# Saccharomyces cerevisiae Ino eighty subunit 2 (IES2)

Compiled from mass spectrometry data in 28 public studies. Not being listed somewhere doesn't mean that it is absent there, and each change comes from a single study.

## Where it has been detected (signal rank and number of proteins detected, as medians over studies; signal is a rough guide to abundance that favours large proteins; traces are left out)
cultured cells [rank 2200 of 3700 (21 studies, middle half 1500 to 2400)]

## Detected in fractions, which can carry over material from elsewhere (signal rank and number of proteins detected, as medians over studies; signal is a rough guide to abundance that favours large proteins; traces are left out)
cultured cells, chromatin [rank 610 of 4300 (2 studies, 530 to 690)]
cultured cells, nucleus [rank 820 of 3400 (1 study)]

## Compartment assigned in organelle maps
nucleus [yeast cells]

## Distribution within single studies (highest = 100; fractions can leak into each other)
fractions of cultured cells: 50 kDa filter retentate 100, 30 kDa filter retentate 74, 100 kDa filter retentate 33

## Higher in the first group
8 mM DTT (2 h) vs untreated — whole-cell homogenate of Saccharomyces cerevisiae (strain SSY122) cells grown in SCD medium — 1.8× (n=3)

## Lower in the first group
Zeocin vs untreated, in wild-type cells — chromatin fraction of alpha-factor G1-arrested Saccharomyces cerevisiae cells — 3.8× (n=3)

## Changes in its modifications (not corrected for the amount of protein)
S148 phosphorylation (P40154): nitrogen starvation vs exponential growth, wild type — Saccharomyces cerevisiae wild-type cells grown in synthetic dextrose complete medium — 2.8× lower (n=6)
S176 phosphorylation (P40154): nocodazole mitotic arrest (90 min) vs early S-phase (30 min) after release from G1 — W303 Saccharomyces cerevisiae cells synchronized in G1 with alpha factor and released — 4.4× higher (n=3)
S212 phosphorylation (P40154): nitrogen starvation vs exponential growth, wild type — Saccharomyces cerevisiae wild-type cells grown in synthetic dextrose complete medium — 1.6× higher (n=6)
S292 phosphorylation (P40154): nitrogen starvation vs exponential growth, wild type — Saccharomyces cerevisiae wild-type cells grown in synthetic dextrose complete medium — 1.5× lower (n=6)
T207 phosphorylation (P40154): nitrogen starvation vs exponential growth, wild type — Saccharomyces cerevisiae wild-type cells grown in synthetic dextrose complete medium — 1.8× higher (n=6)
T264 phosphorylation (P40154): starvation vs exponential growth — Saccharomyces cerevisiae BY4741 cells — 2.3× lower (n=2)